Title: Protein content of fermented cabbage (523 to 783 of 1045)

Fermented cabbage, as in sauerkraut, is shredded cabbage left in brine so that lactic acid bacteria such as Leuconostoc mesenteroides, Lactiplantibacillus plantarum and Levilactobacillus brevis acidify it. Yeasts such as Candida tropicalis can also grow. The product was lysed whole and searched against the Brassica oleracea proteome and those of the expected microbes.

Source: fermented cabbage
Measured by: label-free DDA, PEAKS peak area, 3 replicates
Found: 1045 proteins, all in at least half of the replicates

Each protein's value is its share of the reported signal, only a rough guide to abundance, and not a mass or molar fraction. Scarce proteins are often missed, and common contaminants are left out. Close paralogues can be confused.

gene_or_accession,description,matched_species,abundance (%),found_in
A0A0D3D208,H(+)-exporting diphosphatase,Brassica oleracea,0.018,3/3
A0A0D3B6Q1,Citrate synthase,Brassica oleracea,0.018,3/3
A0A0D3DBT2,peptidylprolyl isomerase,Brassica oleracea,0.018,2/3
A0A0D3EG80,DUF642 domain-containing protein,Brassica oleracea,0.018,3/3
A0A0D3BCA6,Serine/threonine-protein phosphatase,Brassica oleracea,0.018,3/3
A0A0D3AIH8,CBS domain-containing protein,Brassica oleracea,0.018,3/3
A0A0D3A512,Peroxidase,Brassica oleracea,0.018,2/3
A0A0D3B1K2,Importin N-terminal domain-containing protein,Brassica oleracea,0.018,3/3
A0A0D3AF86,Uncharacterized protein,Brassica oleracea,0.018,3/3
A0A0D3C0Z2,Uncharacterized protein,Brassica oleracea,0.018,3/3
A0A0D3C972,non-specific serine/threonine protein kinase,Brassica oleracea,0.018,3/3
A0A0D3B0B3,NADH dehydrogenase [ubiquinone] flavoprotein 1 mitochondrial,Brassica oleracea,0.018,3/3
A0A0D3BLZ9,Coatomer subunit beta,Brassica oleracea,0.018,3/3
A0A0D3C2G7,RuBisCO large subunit-binding protein subunit alpha chloroplastic,Brassica oleracea,0.017,3/3
A0A0D3DU78,Protein kinase domain-containing protein,Brassica oleracea,0.017,3/3
A0A0D3EID2,NAD(P)-binding domain-containing protein,Brassica oleracea,0.017,3/3
A0A0D3BX56,C2 domain-containing protein,Brassica oleracea,0.017,3/3
A0A0D3C426,Translocon Sec61/SecY plug domain-containing protein,Brassica oleracea,0.017,3/3
A0A0D3CUK9,Isopropylmalate dehydrogenase-like domain-containing protein,Brassica oleracea,0.017,3/3
A0A0D3B0D5,Uncharacterized protein,Brassica oleracea,0.017,3/3
A0A0D3BH24,Plasma membrane ATPase,Brassica oleracea,0.017,3/3
A0A0D3DTW7,Eukaryotic translation initiation factor 3 subunit E,Brassica oleracea,0.017,3/3
A0A0D3B6S4,Uncharacterized protein,Brassica oleracea,0.017,3/3
A0A0D3B2E7,Uncharacterized protein,Brassica oleracea,0.017,3/3
A0A0D3E7X8,Dihydrolipoamide acetyltransferase component of pyruvate dehydrogenase complex,Brassica oleracea,0.017,3/3
A0A0D3BK52,Thioredoxin reductase,Brassica oleracea,0.017,3/3
A0A0D3EFM2,Mitochondrial phosphate transporter,Brassica oleracea,0.017,3/3
A0A0D3DCD8,Nop domain-containing protein,Brassica oleracea,0.017,3/3
A0A0D3B111,Chalcone synthase,Brassica oleracea,0.017,3/3
A0A0D3BCU9,Pyruvate kinase,Brassica oleracea,0.017,3/3
A0A0D3C261,PITH domain-containing protein,Brassica oleracea,0.017,2/3
A0A0D3CEM2,"Carbamoyl phosphate synthase arginine-specific large chain, chloroplastic",Brassica oleracea,0.016,3/3
A0A0D3A200,Coatomer subunit gamma,Brassica oleracea,0.016,2/3
A0A0D3EC36,glucose-6-phosphate 1-epimerase,Brassica oleracea,0.016,3/3
A0A0D3BFR4,Aldehyde dehydrogenase domain-containing protein,Brassica oleracea,0.016,3/3
A0A0D3BBK2,Transcription factor CBF/NF-Y/archaeal histone domain-containing protein,Brassica oleracea,0.016,2/3
A0A0D3CJR4,Transcription factor CBF/NF-Y/archaeal histone domain-containing protein,Brassica oleracea,0.016,2/3
A0A0D3BWR3,Citrate synthase,Brassica oleracea,0.016,3/3
A0A0D3C2P7,UDP-glucuronate decarboxylase,Brassica oleracea,0.016,2/3
A0A0D3A4N3,tripeptidyl-peptidase II,Brassica oleracea,0.016,3/3
A0A0D3ACP2,Uncharacterized protein,Brassica oleracea,0.016,2/3
A0A0D3B0D4,Guanosine nucleotide diphosphate dissociation inhibitor,Brassica oleracea,0.016,3/3
A0A0D3E595,NADP-dependent oxidoreductase domain-containing protein,Brassica oleracea,0.016,3/3
CTRG_00909,Isocitrate dehydrogenase,Candida tropicalis,0.016,2/3
A0A0D3DFY1,argininosuccinate synthase,Brassica oleracea,0.016,3/3
A0A0D3E3J8,Uncharacterized protein,Brassica oleracea,0.016,3/3
A0A0D3AEH8,DNA damage-binding protein 1,Brassica oleracea,0.016,3/3
A0A0D3CVG9,MPBQ/MBSQ family SAM-binding methyltransferase profile domain-containing protein,Brassica oleracea,0.016,3/3
A0A0D3CTE9,Dynamin-type G domain-containing protein,Brassica oleracea,0.016,3/3
A0A0D3B2Y6,Sialidase domain-containing protein,Brassica oleracea,0.015,3/3
A0A0D3C6Y8,Peptidase A1 domain-containing protein,Brassica oleracea,0.015,2/3
A0A0D3DZZ5,small monomeric GTPase,Brassica oleracea,0.015,3/3
A0A0D3C776,Co-chaperone protein p23,Brassica oleracea,0.015,3/3
A0A0D3DT70,protein disulfide-isomerase,Brassica oleracea,0.015,2/3
A0A0D3CFB6,Photosystem II CP43 reaction center protein,Brassica oleracea,0.015,2/3
A0A0D3EHC1,E1 ubiquitin-activating enzyme,Brassica oleracea,0.015,3/3
A0A0D3D5W2,Chlorophyll a-b binding protein chloroplastic,Brassica oleracea,0.015,3/3
A0A0D3AWT9,Thiolase C-terminal domain-containing protein,Brassica oleracea,0.015,3/3
A0A0D3C2Z6,Uncharacterized protein,Brassica oleracea,0.015,3/3
A0A0D3AT24,Uncharacterized protein,Brassica oleracea,0.015,3/3
A0A0D3DKC4,fructose-bisphosphatase,Brassica oleracea,0.015,3/3
A0A0D3ACG2,Ras-related protein Rab7,Brassica oleracea,0.015,3/3
A0A0D3BS15,Tubulin beta chain,Brassica oleracea,0.015,2/3
A0A0D3EHM4,Peroxidase,Brassica oleracea,0.014,3/3
A0A0D3DSM1,EGF-like calcium-binding domain-containing protein,Brassica oleracea,0.014,3/3
A0A0D3BK57,Photosystem II CP47 reaction center protein,Brassica oleracea,0.014,2/3
A0A0D3CZT9,Serine hydroxymethyltransferase,Brassica oleracea,0.014,3/3
A0A0D3CGY3,malate dehydrogenase,Brassica oleracea,0.014,3/3
A0A0D3BNK1,fumarate hydratase,Brassica oleracea,0.014,2/3
A0A0D3CLC4,Metallo-beta-lactamase domain-containing protein,Brassica oleracea,0.014,3/3
A0A0D3BAT7,thioredoxin-dependent peroxiredoxin,Brassica oleracea,0.014,2/3
A0A0D3E8D9,Ribosomal protein eL8/eL30/eS12/Gadd45 domain-containing protein,Brassica oleracea,0.014,3/3
A0A0D3BYB7,RNA helicase,Brassica oleracea,0.014,3/3
A0A0D3AF20,Phosphoinositide phospholipase C,Brassica oleracea,0.014,3/3
A0A0D3E351,Thioredoxin reductase,Brassica oleracea,0.014,2/3
A0A0D3E6T9,beta-ketoacyl-[acyl-carrier-protein] synthase I,Brassica oleracea,0.014,3/3
A0A0D3CT44,4Fe-4S ferredoxin-type domain-containing protein,Brassica oleracea,0.014,3/3
A0A0D3AZW5,MPN domain-containing protein,Brassica oleracea,0.014,2/3
A0A0D3DXH6,Purple acid phosphatase,Brassica oleracea,0.014,3/3
A0A0D3C8I4,Strictosidine synthase conserved region domain-containing protein,Brassica oleracea,0.014,2/3
A0A0D3CQ46,Mitochondrial-processing peptidase subunit alpha,Brassica oleracea,0.014,2/3
A0A0D3CRG6,Complex III subunit II,Brassica oleracea,0.014,2/3
A0A0D3BMP0,Complex III subunit II,Brassica oleracea,0.014,2/3
A0A0D3C9I2,Glyceraldehyde-3-phosphate dehydrogenase,Brassica oleracea,0.014,2/3
A0A0D3EH53,Glutamate dehydrogenase,Brassica oleracea,0.013,3/3
A0A0D3AT05,Glutathione peroxidase,Brassica oleracea,0.013,3/3
A0A0D3AKA2,beta-glucosidase,Brassica oleracea,0.013,3/3
A0A0D3BIR7,PCI domain-containing protein,Brassica oleracea,0.013,3/3
A0A0D3C8M0,Histone H2A/H2B/H3 domain-containing protein,Brassica oleracea,0.013,3/3
A0A0D3A5F0,Glutamate--cysteine ligase,Brassica oleracea,0.013,3/3
A0A0D3DZG4,rRNA adenine N(6)-methyltransferase,Brassica oleracea,0.013,2/3
A0A0D3CGF5,14-3-3 domain-containing protein,Brassica oleracea,0.013,3/3
A0A0D3AS15,TOG domain-containing protein,Brassica oleracea,0.013,3/3
A0A0D3A376,HP domain-containing protein,Brassica oleracea,0.013,3/3
A0A0D3ALU4,Histidine kinase/HSP90-like ATPase domain-containing protein,Brassica oleracea,0.013,2/3
A0A0D3DSU3,inorganic diphosphatase,Brassica oleracea,0.013,3/3
A0A0D3AXN6,Phospholipase D,Brassica oleracea,0.013,3/3
A0A0D3A1K4,Protein kinase domain-containing protein,Brassica oleracea,0.013,3/3
A0A0D3AYM1,Methyltransferase,Brassica oleracea,0.013,3/3
A0A0D3AIB0,Uncharacterized protein,Brassica oleracea,0.013,2/3
A0A0D3D4D5,Proteasome subunit alpha type,Brassica oleracea,0.013,3/3
A0A0D3CRQ7,W2 domain-containing protein,Brassica oleracea,0.013,3/3
A0A0D3DY57,Serine/threonine-protein phosphatase,Brassica oleracea,0.013,3/3
A0A0D3EHG9,Eukaryotic translation initiation factor 3 subunit G,Brassica oleracea,0.012,3/3
A0A0D3DAE2,TATA-binding protein interacting (TIP20) domain-containing protein,Brassica oleracea,0.012,3/3
A0A0D3BGL4,Uncharacterized protein,Brassica oleracea,0.012,3/3
A0A0D3DM39,Fumarylacetoacetase-like C-terminal domain-containing protein,Brassica oleracea,0.012,3/3
A0A0D3DNK0,PUA domain-containing protein,Brassica oleracea,0.012,3/3
A0A0D3DIB5,OBG-type G domain-containing protein,Brassica oleracea,0.012,3/3
A0A0D3A7J8,Heat shock 70 kDa protein 17,Brassica oleracea,0.012,3/3
A0A0D3E0E3,eRF1 domain-containing protein,Brassica oleracea,0.012,3/3
A0A0D3BI49,TOG domain-containing protein,Brassica oleracea,0.012,3/3
A0A0D3EGV8,Succinate--CoA ligase,Brassica oleracea,0.012,3/3
A0A0D3AHI6,GST N-terminal domain-containing protein,Brassica oleracea,0.012,2/3
A0A0D3AEU1,Cell division cycle protein 48 homolog,Brassica oleracea,0.012,3/3
A0A0D3D530,H(+)-transporting two-sector ATPase,Brassica oleracea,0.012,2/3
A0A0D3EGC4,CBS domain-containing protein,Brassica oleracea,0.012,2/3
A0A0D3C9Q0,transaldolase,Brassica oleracea,0.012,3/3
A0A0D3AA76,Pyruvate dehydrogenase E1 component subunit alpha,Brassica oleracea,0.012,2/3
A0A0D3BW05,Peptidase M1 leukotriene A4 hydrolase/aminopeptidase C-terminal domain-containing protein,Brassica oleracea,0.012,3/3
A0A0D3CQZ7,Mediator of RNA polymerase II transcription subunit 13,Brassica oleracea,0.012,3/3
A0A0D3DHR5,Subtilisin-like protease,Brassica oleracea,0.012,3/3
A0A0D3DVI5,Clp R domain-containing protein,Brassica oleracea,0.012,3/3
A0A0D3DHM5,D-3-phosphoglycerate dehydrogenase,Brassica oleracea,0.012,2/3
A0A0D3DMN8,Uncharacterized protein,Brassica oleracea,0.012,3/3
A0A0D3DQ29,D-3-phosphoglycerate dehydrogenase,Brassica oleracea,0.012,3/3
A0A0D3DST2,UDP-glucuronate decarboxylase,Brassica oleracea,0.012,3/3
A0A0D3CTI9,RNA helicase,Brassica oleracea,0.011,3/3
A0A0D3A1Z8,glucan endo-1 3-beta-D-glucosidase,Brassica oleracea,0.011,3/3
A0A0D3DI26,Oxygen-evolving enhancer protein 1 chloroplastic,Brassica oleracea,0.011,2/3
A0A0D3B5Y3,Signal peptidase complex subunit 2,Brassica oleracea,0.011,3/3
CTRG_04785,Protein BMH2,Candida tropicalis,0.011,3/3
A0A0D3B395,Calcineurin B-like protein,Brassica oleracea,0.011,3/3
A0A0D3EHQ5,Coatomer subunit delta,Brassica oleracea,0.011,3/3
A0A0D3B3S7,Uncharacterized protein,Brassica oleracea,0.011,3/3
A0A0D3AQ67,threonine synthase,Brassica oleracea,0.011,3/3
A0A0D3DZN2,Malic enzyme,Brassica oleracea,0.011,3/3
A0A0D3E0I8,Peroxidase,Brassica oleracea,0.011,3/3
A0A0D3CD28,14-3-3 domain-containing protein,Brassica oleracea,0.011,2/3
A0A0D3BI14,14-3-3 domain-containing protein,Brassica oleracea,0.011,2/3
A0A0D3D6T5,14-3-3 domain-containing protein,Brassica oleracea,0.011,2/3
A0A0D3C8U8,U2A'/phosphoprotein 32 family A C-terminal domain-containing protein,Brassica oleracea,0.011,3/3
A0A0D3DYZ8,NADH dehydrogenase [ubiquinone] 1 alpha subcomplex subunit 13,Brassica oleracea,0.01,2/3
A0A0D3DJ98,Neutral ceramidase,Brassica oleracea,0.01,3/3
A0A0D3EDY6,TOG domain-containing protein,Brassica oleracea,0.01,3/3
A0A0D3BJ74,Protein transport protein SEC23,Brassica oleracea,0.01,3/3
CTRG_04698,ATP synthase subunit alpha,Candida tropicalis,0.01,3/3
A0A0D3AG07,histidine--tRNA ligase,Brassica oleracea,0.01,3/3
A0A0D2ZQN7,Phenylalanine ammonia-lyase,Brassica oleracea,0.01,2/3
A0A0D3E844,Thioredoxin domain-containing protein,Brassica oleracea,0.01,2/3
A0A0D3ECE9,NAD-dependent epimerase/dehydratase domain-containing protein,Brassica oleracea,0.01,2/3
A0A0D3B8I9,Peptidase A1 domain-containing protein,Brassica oleracea,0.01,3/3
A0A0D3BB32,DNA damage-inducible protein 1,Brassica oleracea,0.0099,3/3
A0A0D3C2E1,Sec23/Sec24 trunk domain-containing protein,Brassica oleracea,0.0099,3/3
A0A0D3BFB6,Beta-galactosidase,Brassica oleracea,0.0099,3/3
A0A0D3D8I0,Uncharacterized protein,Brassica oleracea,0.0099,3/3
A0A0D3B521,Acyl-coenzyme A oxidase,Brassica oleracea,0.0099,2/3
A0A0D3BR54,NAD(P)-binding domain-containing protein,Brassica oleracea,0.0098,3/3
A0A0D3A6K4,arginine--tRNA ligase,Brassica oleracea,0.0098,3/3
A0A0D3E7I6,NADH dehydrogenase [ubiquinone] 1 beta subcomplex subunit 7,Brassica oleracea,0.0097,3/3
A0A0D3A7Q8,Vesicle-fusing ATPase,Brassica oleracea,0.0097,3/3
A0A0D3BSV2,Transcription factor Pur-alpha 1,Brassica oleracea,0.0097,3/3
A0A0D3D1Q4,4Fe-4S ferredoxin-type domain-containing protein,Brassica oleracea,0.0097,3/3
A0A0D3C5D1,S1 motif domain-containing protein,Brassica oleracea,0.0096,3/3
A0A0D3DIW2,NADP-dependent oxidoreductase domain-containing protein,Brassica oleracea,0.0096,3/3
A0A0D3D2T1,Plasma membrane ATPase,Brassica oleracea,0.0096,3/3
A0A0D3B0P4,NADH:ubiquinone oxidoreductase-like 20kDa subunit domain-containing protein,Brassica oleracea,0.0096,3/3
A0A0D3BAU0,Uncharacterized protein,Brassica oleracea,0.0096,3/3
A0A0D3BDN3,Proline iminopeptidase,Brassica oleracea,0.0095,3/3
A0A0D3DTT9,Cystathionine beta-lyase,Brassica oleracea,0.0094,2/3
A0A0D3DT77,phosphoribosylformylglycinamidine cyclo-ligase,Brassica oleracea,0.0094,3/3
A0A0D3D8E9,Dolichyl-diphosphooligosaccharide--protein glycosyltransferase 48 kDa subunit,Brassica oleracea,0.0093,2/3
A0A0D3CVJ2,Coatomer subunit beta',Brassica oleracea,0.0093,3/3
A0A0D3C3Y0,Glycolipid transfer protein domain-containing protein,Brassica oleracea,0.0092,3/3
A0A0D3CZM2,Large ribosomal subunit protein uL15/eL18 domain-containing protein,Brassica oleracea,0.0091,3/3
A0A0D3CVE7,NADH dehydrogenase [ubiquinone] iron-sulfur protein 5-B,Brassica oleracea,0.0091,3/3
A0A0D3DRL9,RRM domain-containing protein,Brassica oleracea,0.009,2/3
A0A0D3A9H1,RRM domain-containing protein,Brassica oleracea,0.009,2/3
A0A0D3B8V2,Importin subunit alpha,Brassica oleracea,0.0089,3/3
A0A0D3C5D5,S1 motif domain-containing protein,Brassica oleracea,0.0088,3/3
A0A0D3AW76,proteasome endopeptidase complex,Brassica oleracea,0.0087,3/3
A0A0D3BB05,Nop domain-containing protein,Brassica oleracea,0.0087,3/3
A0A0D3B154,Isocitrate dehydrogenase,Brassica oleracea,0.0086,3/3
A0A0D3CX00,Beta-galactosidase,Brassica oleracea,0.0086,3/3
A0A0D3DT16,ABC transporter domain-containing protein,Brassica oleracea,0.0086,3/3
A0A0D3DFE2,Mitochondrial pyruvate carrier,Brassica oleracea,0.0086,3/3
A0A0D3BKM5,Small nuclear ribonucleoprotein-associated protein,Brassica oleracea,0.0086,3/3
A0A0D3BWQ0,Dynamin-related protein 1E,Brassica oleracea,0.0086,3/3
A0A0D3D9I9,Serine/threonine-protein kinase BSK,Brassica oleracea,0.0085,3/3
A0A0D3CAN6,Heat shock 70 kDa protein,Brassica oleracea,0.0085,3/3
A0A0D3CGX4,Methyltransferase,Brassica oleracea,0.0085,3/3
A0A0D3E218,SAP domain-containing protein,Brassica oleracea,0.0085,3/3
A0A0D3DCV1,Phospholipase D,Brassica oleracea,0.0085,3/3
A0A0D3DNG2,Calreticulin,Brassica oleracea,0.0084,2/3
A0A0D3CMK0,AAA+ ATPase domain-containing protein,Brassica oleracea,0.0084,2/3
A0A0D3B2U6,peroxidase,Brassica oleracea,0.0084,3/3
A0A0D3C0P6,EF-hand domain-containing protein,Brassica oleracea,0.0083,3/3
A0A0D3AWV5,Monocopper oxidase-like protein SKU5,Brassica oleracea,0.0083,3/3
CTRG_04184,phosphopyruvate hydratase,Candida tropicalis,0.0083,2/3
A0A0D3AA55,dynamin GTPase,Brassica oleracea,0.0083,3/3
A0A0D3BXT3,Beta-hexosaminidase,Brassica oleracea,0.0083,2/3
A0A0D3A7H6,Acyl-coenzyme A oxidase,Brassica oleracea,0.0083,3/3
A0A0D3CM82,Acyl-CoA dehydrogenase IBR3,Brassica oleracea,0.0082,2/3
A0A0D3C5V1,RNA helicase,Brassica oleracea,0.0082,2/3
A0A0D3B007,ubiquitinyl hydrolase 1,Brassica oleracea,0.0081,3/3
A0A0D3A3T5,PPM-type phosphatase domain-containing protein,Brassica oleracea,0.0081,2/3
A0A0D3A3T2,PPM-type phosphatase domain-containing protein,Brassica oleracea,0.0081,2/3
A0A0D3DGK9,PPM-type phosphatase domain-containing protein,Brassica oleracea,0.0081,2/3
CTRG_00449,Histone H2A,Candida tropicalis,0.0081,2/3
A0A0D3C1P0,Cytosol aminopeptidase domain-containing protein,Brassica oleracea,0.0081,2/3
A0A0D3DAV1,BRO1 domain-containing protein,Brassica oleracea,0.0081,3/3
A0A0D3DNB4,J domain-containing protein,Brassica oleracea,0.008,3/3
A0A0D3CPR2,Prolyl endopeptidase,Brassica oleracea,0.0079,3/3
CTRG_02226,thioredoxin-dependent peroxiredoxin,Candida tropicalis,0.0078,3/3
A0A0D3CP70,Glutamine synthetase,Brassica oleracea,0.0078,3/3
A0A0D3DGR1,Meiotic nuclear division protein 1 homolog,Brassica oleracea,0.0078,3/3
A0A0D3A6W2,NAD(P)H dehydrogenase (quinone),Brassica oleracea,0.0078,3/3
A0A0D3C593,mannose-1-phosphate guanylyltransferase,Brassica oleracea,0.0077,2/3
A0A0D3C6H0,RNA helicase,Brassica oleracea,0.0077,3/3
A0A0D3CRE5,Ras-related protein Rab7,Brassica oleracea,0.0077,2/3
A0A0D3AG00,stearoyl-[acyl-carrier-protein] 9-desaturase,Brassica oleracea,0.0077,3/3
A0A0D3DBN7,eRF1 domain-containing protein,Brassica oleracea,0.0076,3/3
A0A0D3B5Q7,Histone H2A,Brassica oleracea,0.0073,3/3
A0A0D3E7A7,Acetyl-CoA C-acetyltransferase,Brassica oleracea,0.0073,3/3
A0A0D3DVD4,AAA+ ATPase domain-containing protein,Brassica oleracea,0.0072,3/3
A0A0D3C3H0,fructokinase,Brassica oleracea,0.0072,3/3
A0A0D3DEX9,Uncharacterized protein,Brassica oleracea,0.0071,3/3
A0A0D3B9G0,stearoyl-[acyl-carrier-protein] 9-desaturase,Brassica oleracea,0.0071,3/3
A0A0D3DK02,Succinate dehydrogenase subunit 5 mitochondrial,Brassica oleracea,0.0071,3/3
A0A0D2ZQG6,Ribulose bisphosphate carboxylase large chain,Brassica oleracea,0.0071,2/3
A0A0D3BD26,Cell wall hydroxyproline-rich glycoprotein,Brassica oleracea,0.0071,2/3
A0A0D3DTZ6,Aspartate/glutamate/uridylate kinase domain-containing protein,Brassica oleracea,0.0071,3/3
A0A0D3DKH5,Uncharacterized protein,Brassica oleracea,0.0071,3/3
A0A0D3CRA3,Serine-threonine kinase receptor-associated protein,Brassica oleracea,0.007,2/3
A0A0D3AKF7,cyanoalanine nitrilase,Brassica oleracea,0.007,3/3
A0A0D3B8G1,Thioredoxin domain-containing protein,Brassica oleracea,0.007,3/3
A0A0D3BQ55,Histone deacetylase complex subunit SAP18,Brassica oleracea,0.007,3/3
A0A0D3CHB5,Uncharacterized protein,Brassica oleracea,0.0069,2/3
A0A0D3AKF8,RuvB-like helicase,Brassica oleracea,0.0069,3/3
A0A0D3C0Y4,Triosephosphate isomerase chloroplastic,Brassica oleracea,0.0069,2/3
A0A0D3CMA5,Galactokinase,Brassica oleracea,0.0069,3/3
A0A0D3A5X5,Uncharacterized protein,Brassica oleracea,0.0069,2/3
A0A0D3CV90,Dynamin-related protein 1B,Brassica oleracea,0.0068,3/3
A0A0D3CSR8,W2 domain-containing protein,Brassica oleracea,0.0068,3/3
A0A0D3C6D1,3-phosphoshikimate 1-carboxyvinyltransferase,Brassica oleracea,0.0068,3/3
A0A0D3DDD1,Succinate--CoA ligase,Brassica oleracea,0.0067,3/3
A0A0D3CTN9,Histone H2B,Brassica oleracea,0.0067,2/3
A0A0D3CPI1,S-methyl-5-thioribose kinase,Brassica oleracea,0.0067,2/3
A0A0D3C0L6,isoleucine--tRNA ligase,Brassica oleracea,0.0067,3/3
A0A0D3DW79,Uncharacterized protein,Brassica oleracea,0.0066,3/3
A0A0D3AF09,Thioredoxin domain-containing protein,Brassica oleracea,0.0066,3/3
A0A0D3B0W7,Peptidyl-prolyl cis-trans isomerase,Brassica oleracea,0.0066,3/3
A0A0D3BSZ5,Importin N-terminal domain-containing protein,Brassica oleracea,0.0066,3/3
A0A0D3CLV2,phosphoglycerate mutase (2 3-diphosphoglycerate-independent),Brassica oleracea,0.0066,3/3
A0A0D3AYJ1,Gamma carbonic anhydrase-like 1 mitochondrial,Brassica oleracea,0.0066,3/3
A0A0D3E6G0,Eukaryotic translation initiation factor 3 subunit D,Brassica oleracea,0.0066,3/3
A0A0D3C333,Cinnamate-4-hydroxylase,Brassica oleracea,0.0065,2/3
A0A0D3E2G0,Uncharacterized protein,Brassica oleracea,0.0065,2/3
A0A0D3CEB5,Ras-related protein RABA1f,Brassica oleracea,0.0064,3/3
A0A0D3AYT7,GDP-mannose 4 6-dehydratase,Brassica oleracea,0.0064,3/3
A0A0D3BZ71,Glutamine synthetase,Brassica oleracea,0.0064,2/3